Small-molecule content of gastrocnemius muscle from vehicle-treated FVB/N mice by GC-MS

These FVB/N mice were the vehicle controls in a study of sorafenib, a multi-kinase inhibitor used against cancer that can damage the heart. They received PBS daily for two weeks, after which the gastrocnemius, a calf muscle, was removed and flash frozen. Metabolites were extracted with methanol and chemically derivatized (methoximation, then trimethylsilylation) so they could be measured by gas chromatography–mass spectrometry.

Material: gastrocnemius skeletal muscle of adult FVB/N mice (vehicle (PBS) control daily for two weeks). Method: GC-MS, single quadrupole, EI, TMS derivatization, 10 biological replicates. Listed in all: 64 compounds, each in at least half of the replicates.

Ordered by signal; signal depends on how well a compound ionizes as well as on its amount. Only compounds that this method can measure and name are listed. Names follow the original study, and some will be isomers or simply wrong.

rank	name	seen in
1	Phosphoric acid	10/10
2	Lactic acid	10/10
3	Cholesterol	10/10
4	Hexose	10/10
5	Stearic acid	10/10
6	Taurine	9/10
7	Creatinine	10/10
8	Palmitic acid	10/10
9	Urea	10/10
10	Hexose phosphate	10/10
11	Glycine	10/10
12	myo-Inositol	10/10
13	Glycerol 3-phosphate	10/10
14	Fructose 6-phosphate	10/10
15	Methylphosphate	10/10
16	Glutamic acid	9/10
17	Malic acid	10/10
18	2-Aminoadipic acid	10/10
19	Succinic acid	10/10
20	Pyrophosphate	9/10
21	Glutamine	8/10
22	Alanine	9/10
23	Lysine	10/10
24	Threonine	10/10
25	Serine	10/10
26	Docosahexaenoic acid	10/10
27	1,5-Anhydroglucitol	10/10
28	Benzoic acid	10/10
29	Campesterol	10/10
30	3-Hydroxybutyric acid	10/10
31	Myristic acid or Pentadecanol	10/10
32	Aspartic acid	10/10
33	Citric acid or Isocitric acid	10/10
34	Valine	10/10
35	Linoleic acid	10/10
36	Squalene	10/10
37	Tyrosine	10/10
38	Aminomalonic acid	8/10
39	Dehydroascorbic acid or 2-Oxoglutaric acid	10/10
40	Pentadecanoic acid or Hexadecanol	9/10
41	Oleic acid	10/10
42	Heptadecanoic acid or Octadecanol	10/10
43	Arachidonic acid or Eicosapentaenoic acid	10/10
44	Arachidic acid or 1-Heneicosanol	9/10
45	Pantothenic acid	10/10
46	Adenine	10/10
47	Phenylalanine	10/10
48	Inositol 2-phosphate	10/10
49	Ketohexose	10/10
50	Leucine or Isoleucine	10/10
51	Hypotaurine	9/10
52	Homoserine	10/10
53	Fumaric acid	10/10
54	Dehydroalanine	10/10
55	Hexitol	10/10
56	3-Phosphoglyceric acid	9/10
57	Disaccharide	10/10
58	Palmitoleic acid	10/10
59	Pyruvic acid	9/10
60	Adenosine or Inosine	10/10
61	Methionine	9/10
62	Pentitol	9/10
63	Tetradecanedioic acid	8/10
64	Tryptamine or Norepinephrine	10/10

Lactic acid, taurine, creatinine and phosphorylated metabolites such as hexose phosphate and glycerol 3-phosphate rank high, as expected for a glycolytic skeletal muscle rich in taurine. Several entries cannot be resolved by this method and are given as alternatives (for example, citric or isocitric acid) or as generic classes such as hexose. Part of the free phosphoric acid signal may come from the breakdown of phosphorylated metabolites during sample preparation.